== Sus scrofa MPP6 membrane protein, palmitoylated 6 (MAGUK p55 subfamily member 6) ==

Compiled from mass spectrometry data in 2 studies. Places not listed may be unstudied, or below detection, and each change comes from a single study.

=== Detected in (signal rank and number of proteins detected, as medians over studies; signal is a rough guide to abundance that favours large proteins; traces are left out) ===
- left atrium; rank 1200 of 5200 (1 study)
- right atrium; rank 1300 of 5200 (1 study)
- left ventricle; rank 1800 of 5000 (1 study)
- right ventricle; rank 2000 of 5000 (1 study)
- pituitary gland; rank 3700 of 6400 (1 study)